## Danio rerio slc51a Organic solute transporter subunit alpha

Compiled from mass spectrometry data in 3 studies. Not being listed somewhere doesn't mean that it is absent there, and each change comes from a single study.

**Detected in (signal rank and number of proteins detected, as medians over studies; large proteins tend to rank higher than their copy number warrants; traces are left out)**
liver — #660 of 5200 (1 study)
gut — #240 of 480 (1 study)
gastrointestinal tract — #950 of 1700 (1 study)